Title: Mus musculus Tmco6 Transmembrane and coiled-coil domain-containing protein 6

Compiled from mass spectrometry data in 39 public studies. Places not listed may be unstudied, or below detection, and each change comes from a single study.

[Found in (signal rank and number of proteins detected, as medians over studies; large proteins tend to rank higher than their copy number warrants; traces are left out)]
• reticulocytes; #1400 of 2500 (1 study)
• spinal cord macrophages; #3800 of 8400 (1 study)
• activated CD4+ T cells; #3000 of 4600 (2 studies, 2900 to 3100)
• cytotoxic T cells; #3700 of 6800 (3 studies, 3600 to 4600)
• primary neurons; #4400 of 9200 (1 study)
• CD8+ T cells; #3800 of 6700 (5 studies, 1600 to 4500)
• colon; #4500 of 8800 (1 study)
• lung adenocarcinoma cells; #3600 of 5500 (1 study)
• microglia; #4300 of 7400 (1 study)
• Hepa 1-6 cells; #4500 of 7800 (1 study)
• Th2 cells; #4300 of 7200 (2 studies)
• mini-oocytes; #4000 of 6000 (1 study)
• T cells; #4500 of 7400 (1 study)
• CD4+ T cells; #4500 of 7200 (4 studies, 3600 to 4900)
• CGR8 cells; #4100 of 6000 (1 study)
• subcutaneous adipose tissue; #5000 of 8700 (1 study)
• B cells; #4700 of 7500 (1 study)
• visceral adipose tissue; #5100 of 8700 (1 study)
• round spermatids; #4700 of 7000 (1 study)
• embryonic stem cells; #4600 of 6700 (4 studies, 3900 to 5500)
• thymus; #5200 of 8000 (1 study)
• somites; #5100 of 7500 (1 study)
• anterior presomitic mesoderm; #5200 of 7500 (1 study)

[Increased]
• primary B cells from mouse lymph nodes | activated vs naive | 3× (n=3)
• B cells purified from lymph nodes of adult C57BL/6 mice | anti-IgM + anti-CD40 + IL-4 (40 h) vs naive | 1.8× (n=3)
• B cells purified from lymph nodes of adult C57BL/6 mice | anti-IgM + IL-4 (40 h) vs naive | 1.9× (n=3)
• mouse embryonic stem cells (E14TG2a) differentiated towards epiblast-like cells | 48 h of epiblast-like cell induction vs untreated | 1.6× (n=4)
• mouse embryonic stem cells (E14TG2a) differentiated towards epiblast-like cells | 72 h of epiblast-like cell induction vs untreated | 2.4× (n=4)
• cultured primary mouse mast cells | IgE and IL-33 vs untreated | 1.7× (n=4)

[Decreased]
• primary CD4+ T cells from mice transduced with a Foxk1 vector vs primary CD4+ T cells from mice transduced with an empty vector | FOXK1 overexpression vs empty vector, both activated with CD3/CD28 for 24 h | 1.5× (n=4)
• mouse embryonic fibroblasts and early iPSC colonies during reprogramming with Yamanaka factors | CYLD-deficient vs wild-type, day 4 of reprogramming | 2.1× (n=3)
• cultured primary mouse mast cells | IL-4 vs untreated | quantified only in untreated (n=4)
• sorted blood reticulocytes of mice | Ypel5 conditional knockout vs wild type | 1.3× (n=3)

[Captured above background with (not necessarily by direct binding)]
• streptavidin pull-downs of biotin-tetrazine clicked proteins from mouse DC2.4 dendritic cells | 10 µM sterculic acid vs vehicle, both after 100 ng/mL LPS for 24 h | quantified only in sterculic acid + LPS (n=3)